**vps26b, Vacuolar protein sorting-associated protein 26B in Danio rerio**

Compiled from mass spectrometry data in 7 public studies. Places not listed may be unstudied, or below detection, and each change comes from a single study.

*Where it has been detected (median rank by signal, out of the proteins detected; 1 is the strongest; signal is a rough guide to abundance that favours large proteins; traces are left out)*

- retina: #660 of 1300 (1 study)
- embryo: #1800 of 3800 (1 study)
- atrium: #2100 of 5300 (1 study)
- ventricle: #2400 of 5000 (1 study)
- liver: #2500 of 5200 (1 study)
- sperm: #2500 of 4700 (1 study)
- larval trunk: #3200 of 5700 (1 study)
- PAC2 cells: #3900 of 6400 (1 study)